2410004B18Rik, UPF0690 protein C1orf52 homolog in Mus musculus

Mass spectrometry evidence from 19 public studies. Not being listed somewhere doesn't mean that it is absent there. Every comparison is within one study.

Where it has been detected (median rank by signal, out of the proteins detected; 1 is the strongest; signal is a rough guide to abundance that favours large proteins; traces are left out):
• neural progenitor cells; no. 2200 of 6300 (1 study)
• cortex; no. 2700 of 6700 (1 study)
• Pfa1 cells; no. 2600 of 4100 (1 study)
• induced regulatory T cells; no. 2600 of 3800 (1 study)
• heart; no. 3100 of 4900 (1 study)
• cerebral cortex; no. 4300 of 8600 (1 study)
• pluripotent stem cells; no. 3800 of 7000 (1 study)
• mIMCD-3 cells; no. 3200 of 4700 (1 study)
• ML-1 cells; no. 4000 of 7100 (1 study)
• pancreatic epithelial cells; no. 3700 of 5400 (1 study)
• CD4+ T cells; no. 3900 of 5600 (1 study)
• lung fibroblasts; no. 4500 of 7100 (1 study)
• IMG microglial cells; no. 5000 of 7700 (2 studies, 5000 to 5100)
• blood progenitor cells; no. 5500 of 8300 (1 study)
• hepatoma cells; no. 6000 of 8600 (1 study)

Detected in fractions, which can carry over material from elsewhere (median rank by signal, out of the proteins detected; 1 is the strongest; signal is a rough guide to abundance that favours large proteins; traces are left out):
• brain microvessels, microvascular fragments; no. 2700 of 9100 (1 study)

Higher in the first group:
• LPS (24 h) vs untreated, in wild type cells [immortalized adult-derived mouse microglial (IMG) cells]: 1.5-fold (n=3)
• 450 mOsm/l medium vs 350 mOsm/l control, both at 37 °C [quiescent primary lung fibroblasts from mice, grown to confluence in culture]: 1.4-fold (n=2)
• IL-4 vs untreated [cultured primary mouse mast cells]: 1.8-fold (n=4)
• IgE and IL-4 vs untreated [cultured primary mouse mast cells]: 1.7-fold (n=4)

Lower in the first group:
• ethanol vs untreated, in wild-type cells [mouse kidney medullary (KM) cells]: quantified only in WT untreated (n=3)